Homo sapiens PTDSS1, Phosphatidylserine synthase 1 [P48651] (entries 1 to 292 of 584)

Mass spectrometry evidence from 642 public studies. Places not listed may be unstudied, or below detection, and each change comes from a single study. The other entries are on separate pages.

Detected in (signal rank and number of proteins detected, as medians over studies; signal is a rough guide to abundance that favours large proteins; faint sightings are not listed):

NCI-H660 cells | #880 of 9500 (1 study)
iPSC-derived endothelial cells | #1300 of 6700 (1 study)
differentiated neural progenitor cells | #1200 of 5900 (1 study)
HMy2.C1R cells | #1400 of 7700 (1 study)
MEG-01 cells | #1300 of 7300 (2 studies, 530 to 2100)
OV231 cells | #1500 of 7200 (1 study)
bile duct | #1200 of 4600 (1 study)
dentate gyrus | #1300 of 4900 (1 study)
PEO1 cells | #1500 of 6300 (1 study)
MV4-11 cells | #1500 of 6300 (6 studies, 960 to 2900)
PSN1 cells | #1800 of 8900 (1 study)
MOLM-13 cells | #1700 of 7600 (2 studies, 1100 to 2300)
gastric tumor tissue | #750 of 1500 (1 study)
OVCAR-3 cells | #1800 of 8700 (2 studies, 1700 to 1900)
peripheral blood AML blasts | #1500 of 5500 (1 study)
KM12 cells | #1500 of 5500 (2 studies)
KG-1 cells | #1600 of 6000 (1 study)
SEM cells | #1900 of 8100 (1 study)
RKO cells | #1600 of 5900 (7 studies, 990 to 4200)
TIG-3 cells | #1700 of 6700 (1 study)
DU145 cells | #1700 of 6200 (2 studies, 1000 to 2300)
PC-3 cells | #1700 of 6000 (8 studies, middle half 1400 to 2700)
ME-1 cells | #1700 of 5800 (1 study)
BE(2)-C cells | #1900 of 7400 (1 study)
skin tumor | #1800 of 6500 (1 study)
U1 cells (Homo sapiens with Human immunodeficiency virus 1) | #1800 of 6400 (1 study)
monocytes | #1200 of 2800 (1 study)
cardiac microtissue | #1300 of 3300 (1 study)
RCC4 cells | #1900 of 6300 (1 study)
right atrial appendage | #1500 of 3900 (1 study)
peripheral blood leukemia cells | #1800 of 5600 (3 studies, 1600 to 2300)
prostate cancer cells | #2200 of 8400 (2 studies, 1800 to 2500)
H441 cells | #2100 of 7600 (3 studies, 1700 to 3500)
LNCaP cells | #1900 of 6300 (5 studies, 1600 to 3100)
KG-1a cells | #1900 of 6000 (1 study)
RD cells | #2100 of 7700 (2 studies, 1800 to 2500)
monocytes (Homo sapiens with Zika virus) | #1300 of 2800 (1 study)
THP-1 macrophages | #1700 of 4800 (7 studies, 860 to 3000)
cultured cancer cells | #2300 of 8300 (1 study)
1BR3-hTERT cells | #2200 of 7400 (1 study)
Flp-In T-REx 293 cells | #2300 of 8300 (1 study)
CD8+ T cells | #1400 of 2900 (1 study)
granulosa cells | #1900 of 5700 (1 study)
MM6 cells | #2000 of 5900 (1 study)
hepatocytes | #1700 of 4500 (5 studies, 1400 to 3500)
VCaP cells | #2200 of 7100 (1 study)
UMRC-2 cells | #1300 of 2400 (1 study)
KM12L4a cells | #2000 of 5600 (1 study)
JHOC-5 cells | #2200 of 6900 (2 studies, 2100 to 2300)
liver sinusoidal endothelial cells | #2200 of 6800 (1 study)
articular chondrocytes | #2300 of 7200 (1 study)
low-grade serous ovarian cancer cells | #1600 of 3400 (1 study)
glioblastoma | #2500 of 8300 (2 studies, 2100 to 2900)
HCC1937 cells | #1700 of 4100 (1 study)
MKN45 cells | #1400 of 2400 (1 study)
CD4+ CAR-T cells | #2000 of 5100 (1 study)
HSMM-C3 cells | #1800 of 4100 (1 study)
RH36 cells | #1800 of 4300 (1 study)
AML blasts | #2000 of 5000 (1 study)
LP-1 cells | #2500 of 8100 (1 study)
monocyte-derived macrophages | #2100 of 5700 (6 studies, 1400 to 3000)
NUGC-4 cells | #1300 of 2300 (1 study)
Kasumi-1 cells | #2200 of 5900 (1 study)
SK-N-BE(2)-C cells | #1900 of 4700 (1 study)
metastatic pancreatic ductal adenocarcinoma tumor | #2300 of 7000 (1 study)
hepatic stellate cells | #2300 of 6400 (1 study)
HT-29 cells | #2500 of 7500 (5 studies, 350 to 3300)
exocrine pancreas | #2400 of 6700 (1 study)
diffuse intrinsic pontine glioma cells | #1500 of 2600 (1 study)
heart left ventricle | #2100 of 5500 (1 study)
U937 cells | #2200 of 5800 (5 studies, 1800 to 2900)
skeletal muscle myotubes | #1700 of 3400 (2 studies, 1500 to 1900)
iPSC-derived macrophages | #2100 of 5300 (3 studies, 1600 to 3600)
astrocytes | #2200 of 5600 (1 study)
placental villi | #1700 of 3200 (1 study)
AC16 cells | #2400 of 6500 (2 studies, 1700 to 3000)
KBM-7 cells | #2600 of 7500 (1 study)
SF188 cells | #1600 of 2800 (1 study)
KURAMOCHI cells | #2100 of 5100 (1 study)
SIG-M5 cells | #2300 of 5800 (1 study)
D283 Med cells | #2900 of 9600 (1 study)
A375 cells | #2300 of 5900 (8 studies, middle half 2200 to 3100)
THP-1 cells | #2300 of 5900 (13 studies, middle half 1400 to 3100)
SKM-1 cells | #2300 of 6000 (1 study)
urinary bladder | #2000 of 4600 (1 study)
fibroblasts | #2100 of 4700 (3 studies, 2000 to 3900)
SW620 cells | #2600 of 7200 (2 studies, 2500 to 2700)
K029A cells | #2500 of 6600 (1 study)
bone marrow | #1900 of 3800 (2 studies, 1200 to 2500)
N/TERT-1 keratinocytes | #2500 of 6900 (1 study)
blood outgrowth endothelial cells | #2800 of 8300 (1 study)
T-REx-293 cells | #2600 of 7100 (2 studies, 1900 to 3300)
A375R cells | #2300 of 5600 (1 study)
bone marrow plasma cells | #1900 of 3900 (1 study)
glioblastoma stem cells | #1700 of 2900 (2 studies, 1200 to 2100)
CD4+ T cells | #2700 of 7700 (2 studies, 1400 to 4000)
Calu-3 cells | #2700 of 7400 (2 studies, 2500 to 2800)
iPSC-derived neurons | #2700 of 7500 (4 studies, 1700 to 3700)
MO3.13 cells | #1800 of 3200 (1 study)
GAMG cells | #2500 of 6600 (1 study)
MDA-MB-415 cells | #2000 of 4000 (1 study)
placental villi (Homo sapiens with Zika virus) | #1800 of 3200 (1 study)
lymphoblastoid cells | #1600 of 2700 (1 study)
U-87 MG cells | #2700 of 7400 (3 studies, 1100 to 4900)
liver endothelial cells | #2900 of 8400 (1 study)
T47D cells | #2400 of 5600 (3 studies, 2100 to 3200)
jejunal enteroids | #2600 of 6700 (1 study)
NIH:OVCAR-3 cells | #2200 of 4900 (1 study)
sputum | #1600 of 2600 (1 study)
acute myeloid leukemia cells | #2100 of 4300 (1 study)
Hs 578T cells | #2400 of 5800 (1 study)
HEK293A cells | #2100 of 4400 (1 study)
H1299 cells | #2500 of 5900 (2 studies, 2400 to 2500)
PC-3 and PC-3M cells | #1700 of 2600 (1 study)
RPMI-8226 cells | #2500 of 6200 (2 studies, 2400 to 2700)
midbrain organoids | #2600 of 6300 (1 study)
Caco-2 cells | #2600 of 6300 (2 studies, 2100 to 3000)
HUVEC | #2800 of 7500 (4 studies, 1500 to 3700)
DLD-1 cells | #2900 of 7800 (4 studies, 2500 to 3500)
kidney endothelial cells | #3000 of 8500 (1 study)
MM.1S cells | #2500 of 5900 (3 studies, 2000 to 3700)
PLB-985 cells | #2500 of 5900 (1 study)
glioma stem cells | #2400 of 5300 (2 studies, 2000 to 2800)
Jurkat cells | #2700 of 6800 (9 studies, middle half 2300 to 3900)
liver metastasis | #2700 of 7000 (1 study)
A2780 cells | #2600 of 6300 (2 studies, 2500 to 2700)
Ramos cells | #2700 of 6800 (1 study)
PL-21 cells | #2500 of 5700 (1 study)
AsPC-1 cells | #2700 of 6700 (1 study)
22Rv1 cells | #2500 of 6000 (5 studies, 1900 to 3400)
heart | #2200 of 4200 (1 study)
A549 cells (Homo sapiens with Human adenovirus C serotype 5) | #2500 of 5600 (1 study)
pancreatic neuroendocrine neoplasm | #2800 of 7000 (1 study)
IMR-90 cells | #2900 of 7500 (1 study)
Caco-2 cells (Homo sapiens with Severe acute respiratory syndrome coronavirus 2) | #2900 of 7400 (1 study)
SU.86.86 cells | #3000 of 7900 (1 study)
brain endothelial cells | #3100 of 8500 (1 study)
iPSC-derived astrocytes (Homo sapiens with JC polyomavirus) | #2900 of 7600 (1 study)
CuFi-5 cells | #2000 of 3700 (1 study)
brain microvascular endothelial cells | #2500 of 5300 (3 studies, 1400 to 2900)
MDA-MB-231 cells | #2400 of 5100 (17 studies, middle half 2200 to 2900)
HEL92.1.7 cells | #2600 of 5800 (1 study)
telencephalic organoids | #2600 of 5900 (1 study)
OCI-AML5 cells | #2600 of 5900 (1 study)
entorhinal cortex | #2400 of 4800 (1 study)
endothelial colony forming cells | #3100 of 8300 (1 study)
EOL-1 cells | #2600 of 5900 (1 study)
Mono-Mac-6 cells | #2700 of 6000 (1 study)
A431 cells | #3100 of 7900 (3 studies, 2200 to 4700)
microglia | #2900 of 7200 (1 study)
HepG2 cells | #2900 of 7200 (15 studies, middle half 2200 to 3800)
hepatocyte spheroids | #2100 of 3700 (1 study)
Calu-3 cells (Homo sapiens with Severe acute respiratory syndrome coronavirus 2) | #3000 of 7400 (3 studies, 1400 to 3000)
TT cells | #3100 of 8100 (1 study)
skin fibroblasts | #2500 of 5100 (4 studies, 1400 to 3600)
Huh7 cells (Homo sapiens with SARS coronavirus) | #2800 of 6500 (1 study)
CA1 region of hippocampus | #2500 of 5300 (1 study)
iPSC-derived cardioids | #2400 of 4600 (1 study)
HL-60 cells | #2700 of 5800 (2 studies, 1700 to 3700)
CD34+ bone marrow cells | #2200 of 4100 (1 study)
umbilical vein endothelial cells | #2700 of 5900 (2 studies, 2500 to 2900)
THP-1 cells (Homo sapiens with Mycobacterium marinum) | #1900 of 3100 (1 study)
pancreatic islets | #2900 of 6900 (1 study)
tumor | #2800 of 6200 (1 study)
SW1463 cells | #3300 of 8600 (1 study)
T cells | #2400 of 4400 (3 studies, 2200 to 3300)
HPB-ALL cells | #2000 of 3200 (1 study)
lung endothelial cells | #3300 of 8500 (1 study)
macrophages | #2200 of 3900 (1 study)
CaOV3 cells | #2500 of 5000 (1 study)
SK-N-BE(2) cells (Homo sapiens with Human alphaherpesvirus 3) | #2700 of 5600 (1 study)
ES-2 cells | #2500 of 4800 (1 study)
A549 cells (Homo sapiens with Severe acute respiratory syndrome coronavirus 2) | #1900 of 2900 (1 study)
mesenchymal stem cells | #2100 of 3300 (3 studies, 1400 to 2200)
CD8+ T cell clones | #1900 of 2800 (1 study)
cardiac fibroblasts | #2300 of 3900 (1 study)
Ishikawa cells | #3000 of 6800 (1 study)
leukemic stem/progenitor cells | #3200 of 7800 (1 study)
OVSAHO cells | #2500 of 5000 (1 study)
OCI-AML2 cells | #2600 of 5200 (2 studies, 2200 to 3000)
Huh7 cells (Homo sapiens with Severe acute respiratory syndrome coronavirus 2) | #3100 of 7600 (1 study)
RS4;11 cells | #2800 of 5800 (1 study)
OE19 cells | #2100 of 3200 (1 study)
blood neutrophils | #2300 of 4100 (5 studies, 1000 to 2600)
LGG275 astrocytoma cells | #2600 of 5300 (1 study)
astrocytes (Homo sapiens with Severe acute respiratory syndrome coronavirus 2) | #2700 of 5600 (1 study)
DAOY cells | #2800 of 5900 (2 studies, 2100 to 3500)
K562 cells | #3000 of 7000 (15 studies, middle half 2300 to 3700)
ECRF24 cells | #2100 of 3300 (1 study)
HEK293 cells | #3100 of 7100 (27 studies, middle half 2200 to 3800)
NB1 cells | #3400 of 8300 (2 studies, 2600 to 4100)
lung microvascular endothelial cells | #2500 of 4600 (1 study)
dermal fibroblasts | #2800 of 5700 (6 studies, 1600 to 3600)
CD8+ CAR-T cells | #2900 of 6400 (1 study)
OE33 cells | #2700 of 5500 (1 study)
HMC3 cells | #3300 of 8100 (2 studies, 2100 to 4500)
MCF10A cells | #3100 of 6800 (4 studies, 2500 to 4000)
cardiac endothelial cells | #3400 of 8400 (1 study)
KCNR cells | #3500 of 8700 (1 study)
C-28/I2 cells | #2300 of 3800 (1 study)
SK-N-BE(2) cells | #3000 of 6600 (2 studies, 2700 to 3400)
kidney tubular epithelial cells | #3600 of 9200 (1 study)
keratinocytes | #2400 of 4000 (1 study)
OPM-2 cells | #3400 of 8100 (1 study)
liver | #2600 of 4900 (13 studies, middle half 2100 to 3000)
intestinal organoid monolayers (Homo sapiens with microbial community) | #3000 of 6300 (1 study)
BT-20 cells | #2900 of 6000 (2 studies, 1900 to 3900)
cholangiocytes | #3300 of 7500 (1 study)
iPSC-derived cardiomyocyte differentiation culture | #2500 of 4400 (1 study)
HCCLM3 cells | #2900 of 5800 (1 study)
HSC-6 cells | #2200 of 3200 (1 study)
chronic lymphocytic leukemia cells | #2400 of 4000 (2 studies, 2000 to 2800)
foreskin fibroblasts | #3200 of 7200 (1 study)
aortic smooth muscle cells | #2800 of 5300 (1 study)
3D bone model | #2200 of 3300 (1 study)
HPNE cells | #2700 of 4900 (1 study)
astrocytes (Homo sapiens with Human immunodeficiency virus 1 with Severe acute respiratory syndrome coronavirus 2) | #2900 of 5600 (1 study)
myocardium | #3000 of 6000 (1 study)
induced pluripotent stem cells | #3400 of 7800 (11 studies, middle half 3000 to 4300)
SW480 cells | #3500 of 8200 (4 studies, 2200 to 4300)
low-density neutrophils | #2200 of 3200 (1 study)
mature monocyte-derived dendritic cells (Homo sapiens with human herpesvirus 2) | #2400 of 3800 (1 study)
WaGa cells (Homo sapiens with Merkel cell polyomavirus) | #2500 of 4200 (1 study)
HT-1080 cells | #3100 of 6200 (4 studies, 2500 to 3300)
MRC-5 cells | #3000 of 5900 (1 study)
SK-OV-3 cells | #2700 of 4900 (2 studies, 2500 to 2900)
MRC-5 cells (Homo sapiens with Simian adenovirus Y25 with Severe acute respiratory syndrome coronavirus 2) | #3000 of 5900 (1 study)
MIA PaCa-2 cells | #3200 of 6800 (5 studies, 2500 to 3400)
SK-MEL-28 cells | #3300 of 7000 (2 studies, 1800 to 4700)
temporal artery | #2500 of 4200 (1 study)
KYSE-270 cells | #3600 of 8300 (1 study)
dermal microvascular endothelial cells | #3200 of 6700 (2 studies, 2400 to 4000)
iPSC-derived astrocytes | #3200 of 6900 (3 studies, 2500 to 3300)
meibomian gland carcinoma cells | #2400 of 3800 (1 study)
HAP1 cells | #3300 of 7100 (8 studies, middle half 2900 to 3700)
pericytes | #3200 of 6500 (1 study)
OCI-AML3 cells | #2600 of 4300 (3 studies, 2000 to 2700)
proximal tubular epithelial cells | #3100 of 6400 (1 study)
Huh7 cells (Homo sapiens with MERS coronavirus) | #3300 of 6900 (1 study)
neural stem cells | #3600 of 8400 (2 studies, 3200 to 4000)
HPAF-II cells | #2800 of 4900 (1 study)
OV81.2 cells | #3400 of 7200 (1 study)
LS174T cells | #3100 of 6000 (1 study)
NB4 cells | #3100 of 6000 (1 study)
monocyte-derived mature dendritic cells (Homo sapiens with Human alphaherpesvirus 2) | #2500 of 3900 (1 study)
UM-UC-3 cells | #2900 of 5200 (1 study)
MFM223 and MDA-MB-231 cells | #3300 of 6900 (1 study)
KMS-34 cells | #2700 of 4700 (1 study)
tumor pericytes | #3000 of 5600 (1 study)
MKL-1 cells (Homo sapiens with Merkel cell polyomavirus) | #2500 of 3900 (1 study)
A549 cells (Homo sapiens with Influenza A virus) | #3700 of 8600 (3 studies, 3500 to 5100)
HaCaT cells | #3800 of 9000 (2 studies, 2600 to 5000)
BT-474 cells | #3600 of 7700 (2 studies, 3400 to 3700)
HFF-1 cells | #3400 of 7200 (2 studies, 3400 to 3500)
HEK293T cells | #3300 of 6700 (16 studies, middle half 2500 to 4100)
U2OS cells | #3500 of 7400 (5 studies, 2500 to 4600)
MDA-MB-231-LM2 cells | #3000 of 5600 (1 study)
SK-HEP-1 cells | #2500 of 3600 (1 study)
peripheral blood leukocytes | #2600 of 4100 (1 study)
patient-derived tumoroids | #3300 of 6600 (1 study)
NALM-6 cells | #3700 of 8100 (1 study)
A549 cells (Homo sapiens with Influenza B virus) | #3000 of 5300 (1 study)
H4 cells | #2900 of 5100 (1 study)
MCF-7 cells | #3500 of 7200 (13 studies, middle half 2900 to 4200)
GP2d cells | #3300 of 6200 (1 study)
UT-7 cells | #3200 of 5900 (1 study)
ML-2 cells | #3200 of 5800 (1 study)
MDA-MB-468 cells | #3400 of 6700 (3 studies, 2900 to 5900)
QH cells | #2500 of 3500 (1 study)
A673 cells | #3200 of 5900 (2 studies, 3000 to 3400)
iPSC-derived dopaminergic neurons | #3900 of 8800 (1 study)
colorectal cancer organoids | #3300 of 6300 (2 studies, 2700 to 3900)
BT-549 cells | #3600 of 7500 (1 study)
HepAD38 cells | #2800 of 4400 (1 study)
bone marrow stromal stem cells | #2500 of 3700 (1 study)
aortic endothelial cells | #3900 of 8600 (1 study)
AML cells | #3300 of 6300 (2 studies, 2600 to 4000)
SaOS-2 cells | #3500 of 7000 (1 study)
ovarian tumor | #3700 of 7700 (2 studies, 3400 to 3900)
MelJuSo cells | #3000 of 5000 (2 studies, 2300 to 3600)
cerebral organoids | #3300 of 6100 (6 studies, 1700 to 4700)
CCRF-CEM cells | #2500 of 3600 (1 study)
pancreas | #3300 of 6200 (1 study)
CD4+CCR6+ T cells | #3000 of 5000 (1 study)
embryonic stem cells | #4000 of 9000 (3 studies, 3500 to 5600)
kidney organoids | #2800 of 4200 (1 study)
293T cells (Homo sapiens with Severe acute respiratory syndrome coronavirus 2) | #3700 of 7600 (1 study)
jejunal enterocytes | #3400 of 6200 (1 study)
primary hepatocytes | #3100 of 5400 (2 studies, 2900 to 3300)
mammary xenograft tumor (Homo sapiens with Mus musculus) | #3900 of 8300 (1 study)
293T cells | #3700 of 7600 (1 study)
Huh7 cells | #3700 of 7500 (8 studies, middle half 3300 to 4400)